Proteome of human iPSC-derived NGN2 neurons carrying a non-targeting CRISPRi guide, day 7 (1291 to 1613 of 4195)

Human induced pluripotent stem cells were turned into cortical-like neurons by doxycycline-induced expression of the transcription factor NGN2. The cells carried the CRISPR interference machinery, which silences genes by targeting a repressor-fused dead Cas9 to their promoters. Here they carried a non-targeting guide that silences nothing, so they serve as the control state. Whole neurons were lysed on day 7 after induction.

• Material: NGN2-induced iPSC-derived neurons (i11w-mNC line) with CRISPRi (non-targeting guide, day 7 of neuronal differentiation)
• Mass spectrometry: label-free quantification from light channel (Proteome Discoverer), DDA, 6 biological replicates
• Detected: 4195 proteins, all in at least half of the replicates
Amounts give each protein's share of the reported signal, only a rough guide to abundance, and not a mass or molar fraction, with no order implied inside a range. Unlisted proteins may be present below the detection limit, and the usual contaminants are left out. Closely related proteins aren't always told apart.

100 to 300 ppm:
• AAAS – Aladin [Q9NRG9]
• AKR7A2 – Aflatoxin B1 aldehyde reductase member 2 [O43488]
• ALDH1B1 – Aldehyde dehydrogenase X, mitochondrial [P30837]
• BLMH – Bleomycin hydrolase [Q13867]
• CCDC50 – Coiled-coil domain-containing protein 50 [Q8IVM0]
• COPE – Coatomer subunit epsilon [O14579]
• CYRIB – CYFIP-related Rac1 interactor B [Q9NUQ9]
• DKC1 – H/ACA ribonucleoprotein complex subunit DKC1 [O60832]
• DLGAP4 – Disks large-associated protein 4 [Q9Y2H0]
• EIF3K – Eukaryotic translation initiation factor 3 subunit K [Q9UBQ5]
• FSD1 – Fibronectin type III and SPRY domain-containing protein 1 [Q9BTV5]
• GDPD1 – Lysophospholipase D GDPD1 [Q8N9F7]
• GNAI1 – Guanine nucleotide-binding protein G(i) subunit alpha-1 [P63096]
• HDGFL3 – Hepatoma-derived growth factor-related protein 3 [Q9Y3E1]
• HIBCH – 3-hydroxyisobutyryl-CoA hydrolase, mitochondrial [Q6NVY1]
• MYL6 – Myosin light polypeptide 6 [P60660]
• NDUFA6 – NADH dehydrogenase [ubiquinone] 1 alpha subcomplex subunit 6 [P56556]
• NSUN2 – RNA cytosine C(5)-methyltransferase NSUN2 [Q08J23]
• NUP98 – Nuclear pore complex protein Nup98-Nup96 [P52948]
• PPP2R5D – Serine/threonine-protein phosphatase 2A 56 kDa regulatory subunit delta isoform [Q14738]
• PPT2 – Lysosomal thioesterase PPT2 [Q9UMR5]
• PRMT5 – Protein arginine N-methyltransferase 5 [O14744]
• SNRPB2 – U2 small nuclear ribonucleoprotein B'' [P08579]
• TIAL1 – Nucleolysin TIAR [Q01085]
• TRIM71 – E3 ubiquitin-protein ligase TRIM71 [Q2Q1W2]
• UBE2L3 – Ubiquitin-conjugating enzyme E2 L3 [P68036]
• WDR18 – WD repeat-containing protein 18 [Q9BV38]
• WDR47 – WD repeat-containing protein 47 [O94967]

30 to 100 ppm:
• AARSD1 – Alanyl-tRNA editing protein Aarsd1 [Q9BTE6]
• ABCF1 – ATP-binding cassette sub-family F member 1 [Q8NE71]
• ABHD10 – Palmitoyl-protein thioesterase ABHD10, mitochondrial [Q9NUJ1]
• ACBD3 – Golgi resident protein GCP60 [Q9H3P7]
• ACO1 – Cytoplasmic aconitate hydratase [P21399]
• ACTL6B – Actin-like protein 6B [O94805]
• ACTR10 – Actin-related protein 10 [Q9NZ32]
• ADO – 2-aminoethanethiol dioxygenase [Q96SZ5]
• AGAP2 – Arf-GAP with GTPase, ANK repeat and PH domain-containing protein 2 [Q99490]
• AGK – Acylglycerol kinase, mitochondrial [Q53H12]
• AGPAT4 – 1-acyl-sn-glycerol-3-phosphate acyltransferase delta [Q9NRZ5]
• AHCYL1 – S-adenosylhomocysteine hydrolase-like protein 1 [O43865]
• AIMP1 – Aminoacyl tRNA synthase complex-interacting multifunctional protein 1 [Q12904]
• AKAP8L – A-kinase anchor protein 8-like [Q9ULX6]
• AKT1 – RAC-alpha serine/threonine-protein kinase [P31749]
• ALDH3A2 – Aldehyde dehydrogenase family 3 member A2 [P51648]
• ALDH9A1 – 4-trimethylaminobutyraldehyde dehydrogenase [P49189]
• AP1B1 – AP-1 complex subunit beta-1 [Q10567]
• APOE – Apolipoprotein E [P02649]
• ARFGEF1 – Brefeldin A-inhibited guanine nucleotide-exchange protein 1 [Q9Y6D6]
• ARID3B – AT-rich interactive domain-containing protein 3B [Q8IVW6]
• ASAH1 – Acid ceramidase [Q13510]
• ATP5F1EP2 – ATP synthase subunit epsilon-like protein, mitochondrial [Q5VTU8]
• ATP6V0D1 – V-type proton ATPase subunit d 1 [P61421]
• ATP6V1G2 – V-type proton ATPase subunit G 2 [O95670]
• ATRX – Transcriptional regulator ATRX [P46100]
• BANF1 – Barrier-to-autointegration factor [O75531]
• BCAT2 – Branched-chain-amino-acid aminotransferase, mitochondrial [O15382]
• BSCL2 – Seipin [Q96G97]
• BTF3L4 – Transcription factor BTF3 homolog 4 [Q96K17]
• CAB39 – Calcium-binding protein 39 [Q9Y376]
• CAMSAP2 – Calmodulin-regulated spectrin-associated protein 2 [Q08AD1]
• CBFB – Core-binding factor subunit beta [Q13951]
• CBX1 – Chromobox protein homolog 1 [P83916]
• CCDC47 – PAT complex subunit CCDC47 [Q96A33]
• CCDC88A – Girdin [Q3V6T2]
• CDC42BPB – Serine/threonine-protein kinase MRCK beta [Q9Y5S2]
• CDC73 – Parafibromin [Q6P1J9]
• CDK11A – Cyclin-dependent kinase 11A [Q9UQ88]
• CDK5 – Cyclin-dependent kinase 5 [Q00535]
• CDS2 – Phosphatidate cytidylyltransferase 2 [O95674]
• CDV3 – Protein CDV3 homolog [Q9UKY7]
• CHERP – Calcium homeostasis endoplasmic reticulum protein [Q8IWX8]
• CISD2 – CDGSH iron-sulfur domain-containing protein 2 [Q8N5K1]
• CLCN6 – H(+)/Cl(-) exchange transporter 6 [P51797]
• CNPY3 – Protein canopy homolog 3 [Q9BT09]
• COPS5 – COP9 signalosome complex subunit 5 [Q92905]
• COPZ1 – Coatomer subunit zeta-1 [P61923]
• CORO1A – Coronin-1A [P31146]
• CPNE3 – Copine-3 [O75131]
• CRIP2 – Cysteine-rich protein 2 [P52943]
• CRK – Adapter molecule crk [P46108]
• CRKL – Crk-like protein [P46109]
• CRYZ – Quinone oxidoreductase [Q08257]
• CTNNA1 – Catenin alpha-1 [P35221]
• CTNNBL1 – Beta-catenin-like protein 1 [Q8WYA6]
• CUL2 – Cullin-2 [Q13617]
• CYB5R1 – NADH-cytochrome b5 reductase 1 [Q9UHQ9]
• DAD1 – Dolichyl-diphosphooligosaccharide--protein glycosyltransferase subunit DAD1 [P61803]
• DAZAP1 – DAZ-associated protein 1 [Q96EP5]
• DCAF7 – DDB1- and CUL4-associated factor 7 [P61962]
• DCTN4 – Dynactin subunit 4 [Q9UJW0]
• DDX39A – ATP-dependent RNA helicase DDX39A [O00148]
• DDX42 – ATP-dependent RNA helicase DDX42 [Q86XP3]
• DENR – Density-regulated protein [O43583]
• DFFA – DNA fragmentation factor subunit alpha [O00273]
• DICER1 – Endoribonuclease Dicer [Q9UPY3]
• DIS3 – Exosome complex exonuclease RRP44 [Q9Y2L1]
• DLL3 – Delta-like protein 3 [Q9NYJ7]
• DNAJC11 – DnaJ homolog subfamily C member 11 [Q9NVH1]
• DNAJC3 – DnaJ homolog subfamily C member 3 [Q13217]
• DOCK7 – Dedicator of cytokinesis protein 7 [Q96N67]
• DPM1 – Dolichol-phosphate mannosyltransferase subunit 1 [O60762]
• EBP – 3-beta-hydroxysteroid-Delta(8),Delta(7)-isomerase [Q15125]
• EDF1 – Endothelial differentiation-related factor 1 [O60869]
• EEF1E1 – Eukaryotic translation elongation factor 1 epsilon-1 [O43324]
• EIF2B1 – Translation initiation factor eIF2B subunit alpha [Q14232]
• EIF6 – Eukaryotic translation initiation factor 6 [P56537]
• ELOB – Elongin-B [Q15370]
• EPHB2 – Ephrin type-B receptor 2 [P29323]
• EPN1 – Epsin-1 [Q9Y6I3]
• ERGIC1 – Endoplasmic reticulum-Golgi intermediate compartment protein 1 [Q969X5]
• ERH – Enhancer of rudimentary homolog [P84090]
• ESYT1 – Extended synaptotagmin-1 [Q9BSJ8]
• EXOC4 – Exocyst complex component 4 [Q96A65]
• EXOC5 – Exocyst complex component 5 [O00471]
• FABP5 – Fatty acid-binding protein 5 [Q01469]
• FAM98A – Protein FAM98A [Q8NCA5]
• FEN1 – Flap endonuclease 1 [P39748]
• FKBP2 – Peptidyl-prolyl cis-trans isomerase FKBP2 [P26885]
• FKBP8 – Peptidyl-prolyl cis-trans isomerase FKBP8 [Q14318]
• FMNL2 – Formin-like protein 2 [Q96PY5]
• FUBP3 – Far upstream element-binding protein 3 [Q96I24]
• FXR2 – RNA-binding protein FXR2 [P51116]
• GET3 – ATPase GET3 [O43681]
• GFM1 – Elongation factor G, mitochondrial [Q96RP9]
• GFPT1 – Glutamine--fructose-6-phosphate aminotransferase [isomerizing] 1 [Q06210]
• GLYR1 – Cytokine-like nuclear factor N-PAC [Q49A26]
• GNAI3 – Guanine nucleotide-binding protein G(i) subunit alpha-3 [P08754]
• GNL3 – Guanine nucleotide-binding protein-like 3 [Q9BVP2]
• GPSM1 – G-protein-signaling modulator 1 [Q86YR5]
• GSDME – Gasdermin-E [O60443]
• GSPT1 – Eukaryotic peptide chain release factor GTP-binding subunit ERF3A [P15170]
• GSS – Glutathione synthetase [P48637]
• GTF3C1 – General transcription factor 3C polypeptide 1 [Q12789]
• GTPBP1 – GTP-binding protein 1 [O00178]
• H1-1 – Histone H1.1 [Q02539]
• H3-3A – Histone H3.3 [P84243]
• H3C1 – Histone H3.1 [P68431]
• HDGFL2 – Hepatoma-derived growth factor-related protein 2 [Q7Z4V5]
• HINT2 – Adenosine 5'-monophosphoramidase HINT2 [Q9BX68]
• HMGA2 – High mobility group protein HMGI-C [P52926]
• HMGCR – 3-hydroxy-3-methylglutaryl-coenzyme A reductase [P04035]
• HSDL1 – Inactive hydroxysteroid dehydrogenase-like protein 1 [Q3SXM5]
• IGFBPL1 – Insulin-like growth factor-binding protein-like 1 [Q8WX77]
• ILKAP – Integrin-linked kinase-associated serine/threonine phosphatase 2C [Q9H0C8]
• IQGAP1 – Ras GTPase-activating-like protein IQGAP1 [P46940]
• IST1 – IST1 homolog [P53990]
• IVD – Isovaleryl-CoA dehydrogenase, mitochondrial [P26440]
• KHDRBS3 – KH domain-containing, RNA-binding, signal transduction-associated protein 3 [O75525]
• KPNA3 – Importin subunit alpha-4 [O00505]
• LAMP2 – Lysosome-associated membrane glycoprotein 2 [P13473]
• LARP1 – La-related protein 1 [Q6PKG0]
• LASP1 – LIM and SH3 domain protein 1 [Q14847]
• LCMT1 – Leucine carboxyl methyltransferase 1 [Q9UIC8]
• LIG3 – DNA ligase 3 [P49916]
• LIN28B – Protein lin-28 homolog B [Q6ZN17]
• LSM2 – U6 snRNA-associated Sm-like protein LSm2 [Q9Y333]
• LUC7L – Putative RNA-binding protein Luc7-like 1 [Q9NQ29]
• LYPLA1 – Acyl-protein thioesterase 1 [O75608]
• LYPLA2 – Acyl-protein thioesterase 2 [O95372]
• LYPLAL1 – Lysophospholipase-like protein 1 [Q5VWZ2]
• MAP1S – Microtubule-associated protein 1S [Q66K74]
• MAP2K2 – Dual specificity mitogen-activated protein kinase kinase 2 [P36507]
• MAPK8IP3 – C-Jun-amino-terminal kinase-interacting protein 3 [9999900279]
• MAPRE3 – Microtubule-associated protein RP/EB family member 3 [Q9UPY8]
• MDK – Midkine [P21741]
• MED24 – Mediator of RNA polymerase II transcription subunit 24 [O75448]
• MESD – LRP chaperone MESD [Q14696]
• METTL16 – RNA N(6)-adenosine-methyltransferase METTL16 [Q86W50]
• MGST3 – Glutathione S-transferase 3, mitochondrial [O14880]
• MPST – 3-mercaptopyruvate sulfurtransferase [P25325]
• MRAS – Ras-related protein M-Ras [O14807]
• MTDH – Protein LYRIC [Q86UE4]
• MTOR – Serine/threonine-protein kinase mTOR [P42345]
• MTREX – Exosome RNA helicase MTR4 [P42285]
• MVB12B – Multivesicular body subunit 12B [Q9H7P6]
• MYBBP1A – Myb-binding protein 1A [Q9BQG0]
• NACAD – NAC-alpha domain-containing protein 1 [O15069]
• NAE1 – NEDD8-activating enzyme E1 regulatory subunit [Q13564]
• NDUFA13 – NADH dehydrogenase [ubiquinone] 1 alpha subcomplex subunit 13 [Q9P0J0]
• NIFK – MKI67 FHA domain-interacting nucleolar phosphoprotein [Q9BYG3]
• NLN – Neurolysin, mitochondrial [Q9BYT8]
• NMT1 – Glycylpeptide N-tetradecanoyltransferase 1 [P30419]
• NOP2 – 28S rRNA (cytosine(4447)-C(5))-methyltransferase [P46087]
• NPTN – Neuroplastin [Q9Y639]
• NRCAM – Neuronal cell adhesion molecule [Q92823]
• NSFL1C – NSFL1 cofactor p47 [Q9UNZ2]
• NUDT3 – Diphosphoinositol polyphosphate phosphohydrolase 1 [O95989]
• NUDT5 – ADP-sugar pyrophosphatase [Q9UKK9]
• NUP107 – Nuclear pore complex protein Nup107 [P57740]
• NUP214 – Nuclear pore complex protein Nup214 [P35658]
• NUP85 – Nuclear pore complex protein Nup85 [Q9BW27]
• OAT – Ornithine aminotransferase, mitochondrial [P04181]
• OSBP – Oxysterol-binding protein 1 [P22059]
• PAFAH1B2 – Platelet-activating factor acetylhydrolase IB subunit alpha2 [P68402]
• PAIP1 – Polyadenylate-binding protein-interacting protein 1 [Q9H074]
• PANK4 – 4'-phosphopantetheine phosphatase [Q9NVE7]
• PC – Pyruvate carboxylase, mitochondrial [P11498]
• PDCD11 – Protein RRP5 homolog [Q14690]
• PDPK1 – 3-phosphoinositide-dependent protein kinase 1 [O15530]
• PDXP – Chronophin [Q96GD0]
• PGRMC1 – Membrane-associated progesterone receptor component 1 [O00264]
• PHIP – PH-interacting protein [Q8WWQ0]
• PHPT1 – 14 kDa phosphohistidine phosphatase [Q9NRX4]
• PITRM1 – Presequence protease, mitochondrial [Q5JRX3]
• PLXNB2 – Plexin-B2 [O15031]
• PMPCB – Mitochondrial-processing peptidase subunit beta [O75439]
• PMVK – Phosphomevalonate kinase [Q15126]
• PNN – Pinin [Q9H307]
• PNO1 – RNA-binding protein PNO1 [Q9NRX1]
• PNP – Purine nucleoside phosphorylase [P00491]
• PNPT1 – Polyribonucleotide nucleotidyltransferase 1, mitochondrial [Q8TCS8]
• POGZ – Pogo transposable element with ZNF domain [Q7Z3K3]
• POLDIP3 – Polymerase delta-interacting protein 3 [Q9BY77]
• POLR2A – DNA-directed RNA polymerase II subunit RPB1 [P24928]
• POLR2E – DNA-directed RNA polymerases I, II, and III subunit RPABC1 [P19388]
• PPA2 – Inorganic pyrophosphatase 2, mitochondrial [Q9H2U2]
• PPFIA3 – Liprin-alpha-3 [O75145]
• PPIL3 – Peptidyl-prolyl cis-trans isomerase-like 3 [Q9H2H8]
• PPM1A – Protein phosphatase 1A [P35813]
• PPP1R14A – Protein phosphatase 1 regulatory subunit 14A [Q96A00]
• PPP1R2B – Protein phosphatase inhibitor 2 family member B [Q6NXS1]
• PPP5C – Serine/threonine-protein phosphatase 5 [P53041]
• PREX1 – Phosphatidylinositol 3,4,5-trisphosphate-dependent Rac exchanger 1 protein [Q8TCU6]
• PRKCI – Protein kinase C iota type [P41743]
• PRPS1 – Ribose-phosphate pyrophosphokinase 1 [P60891]
• PRRC2A – Protein PRRC2A [P48634]
• PSMB2 – Proteasome subunit beta type-2 [P49721]
• PSMF1 – Proteasome inhibitor PI31 subunit [Q92530]
• PSPH – Phosphoserine phosphatase [P78330]
• PTGR1 – Prostaglandin reductase 1 [Q14914]
• PTPN11 – Tyrosine-protein phosphatase non-receptor type 11 [Q06124]
• RAB2B – Ras-related protein Rab-2B [Q8WUD1]
• RAB3A – Ras-related protein Rab-3A [P20336]
• RAB3GAP2 – Rab3 GTPase-activating protein non-catalytic subunit [Q9H2M9]
• RAB5A – Ras-related protein Rab-5A [P20339]
• RAB6B – Ras-related protein Rab-6B [Q9NRW1]
• RAD23B – UV excision repair protein RAD23 homolog B [P54727]
• RAP1B – Ras-related protein Rap-1b [P61224]
• RDH14 – Retinol dehydrogenase 14 [Q9HBH5]
• RFC2 – Replication factor C subunit 2 [P35250]
• RFC4 – Replication factor C subunit 4 [P35249]
• RNMT – mRNA cap guanine-N(7) methyltransferase [O43148]
• ROMO1 – Reactive oxygen species modulator 1 [P60602]
• RPA2 – Replication protein A 32 kDa subunit [P15927]
• RPS27A – Ubiquitin-ribosomal protein eS31 fusion protein [P62979]
• RPS28 – Small ribosomal subunit protein eS28 [P62857]
• RRP12 – RRP12-like protein [Q5JTH9]
• RTRAF – RNA transcription, translation and transport factor protein [Q9Y224]
• SACS – Sacsin [Q9NZJ4]
• SAP18 – Histone deacetylase complex subunit SAP18 [O00422]
• SARM1 – NAD(+) hydrolase SARM1 [Q6SZW1]
• SCFD1 – Sec1 family domain-containing protein 1 [Q8WVM8]
• SCYL1 – N-terminal kinase-like protein [Q96KG9]
• SCYL2 – SCY1-like protein 2 [Q6P3W7]
• SEC16A – Protein transport protein Sec16A [O15027]
• SEC24C – Protein transport protein Sec24C [P53992]
• SEPHS1 – Selenide, water dikinase 1 [P49903]
• SEPTIN6 – Septin-6 [Q14141]
• SERPINB9 – Serpin B9 [P50453]
• SF3A2 – Splicing factor 3A subunit 2 [Q15428]
• SH3GLB1 – Endophilin-B1 [Q9Y371]
• SLC16A1 – Monocarboxylate transporter 1 [P53985]
• SLC25A22 – Mitochondrial glutamate carrier 1 [Q9H936]
• SLC2A1 – Solute carrier family 2, facilitated glucose transporter member 1 [P11166]
• SLTM – SAFB-like transcription modulator [Q9NWH9]
• SMAP – Small acidic protein [O00193]
• SMARCD1 – SWI/SNF-related matrix-associated actin-dependent regulator of chromatin subfamily D member 1 [Q96GM5]
• SMARCE1 – SWI/SNF-related matrix-associated actin-dependent regulator of chromatin subfamily E member 1 [Q969G3]
• SNRPE – Small nuclear ribonucleoprotein E [P62304]
• SNRPF – Small nuclear ribonucleoprotein F [P62306]
• SNX12 – Sorting nexin-12 [Q9UMY4]
• SNX6 – Sorting nexin-6 [Q9UNH7]
• SOD2 – Superoxide dismutase [Mn], mitochondrial [P04179]
• SORD – Sorbitol dehydrogenase [Q00796]
• SPCS2 – Signal peptidase complex subunit 2 [Q15005]
• SRGAP2 – SLIT-ROBO Rho GTPase-activating protein 2 [O75044]
• SRM – Spermidine synthase [P19623]
• SRSF11 – Serine/arginine-rich splicing factor 11 [Q05519]
• SRSF4 – Serine/arginine-rich splicing factor 4 [Q08170]
• STAM – Signal transducing adapter molecule 1 [Q92783]
• STAU1 – Double-stranded RNA-binding protein Staufen homolog 1 [O95793]
• STRBP – Spermatid perinuclear RNA-binding protein [Q96SI9]
• SUMO1 – Small ubiquitin-related modifier 1 [P63165]
• SYN1 – Synapsin-1 [P17600]
• TBCA – Tubulin-specific chaperone A [O75347]
• TBCC – Tubulin-specific chaperone C [Q15814]
• TCOF1 – Treacle protein [Q13428]
• TEX10 – Testis-expressed protein 10 [Q9NXF1]
• THY1 – Thy-1 membrane glycoprotein [P04216]
• TIMM17B – Mitochondrial import inner membrane translocase subunit Tim17-B [O60830]
• TIPRL – TIP41-like protein [O75663]
• TKFC – Triokinase/FMN cyclase [Q3LXA3]
• TMED9 – Transmembrane emp24 domain-containing protein 9 [Q9BVK6]
• TMEM14C – Transmembrane protein 14C [Q9P0S9]
• TMEM43 – Transmembrane protein 43 [Q9BTV4]
• TMEM97 – Sigma intracellular receptor 2 [Q5BJF2]
• TMOD2 – Tropomodulin-2 [Q9NZR1]
• TNPO3 – Transportin-3 [Q9Y5L0]
• TPD52L2 – Tumor protein D54 [O43399]
• TPM4 – Tropomyosin alpha-4 chain [P67936]
• TPP1 – Tripeptidyl-peptidase 1 [O14773]
• TRA2A – Transformer-2 protein homolog alpha [Q13595]
• TSPYL4 – Testis-specific Y-encoded-like protein 4 [Q9UJ04]
• TUBA1C – Tubulin alpha-1C chain [Q9BQE3]
• TWF1 – Twinfilin-1 [Q12792]
• TWF2 – Twinfilin-2 [Q6IBS0]
• TXNDC5 – Thioredoxin domain-containing protein 5 [Q8NBS9]
• U2SURP – U2 snRNP-associated SURP motif-containing protein [O15042]
• UBA3 – NEDD8-activating enzyme E1 catalytic subunit [Q8TBC4]
• UBE2D3 – Ubiquitin-conjugating enzyme E2 D3 [P61077]
• UGDH – UDP-glucose 6-dehydrogenase [O60701]
• USP9X – Ubiquitin carboxyl-terminal hydrolase 9X [Q93008]
• VAC14 – Protein VAC14 homolog [Q08AM6]
• VAPB – Vesicle-associated membrane protein-associated protein B/C [O95292]
• VCPIP1 – Deubiquitinating protein VCPIP1 [Q96JH7]
• VPS26B – Vacuolar protein sorting-associated protein 26B [Q4G0F5]
• VPS29 – Vacuolar protein sorting-associated protein 29 [Q9UBQ0]
• WDR36 – WD repeat-containing protein 36 [Q8NI36]
• WDR5 – WD repeat-containing protein 5 [P61964]
• WDR82 – WD repeat-containing protein 82 [Q6UXN9]
• ZC2HC1A – Zinc finger C2HC domain-containing protein 1A [Q96GY0]
• ZNF207 – BUB3-interacting and GLEBS motif-containing protein ZNF207 [O43670]
• ZRANB2 – Zinc finger Ran-binding domain-containing protein 2 [O95218]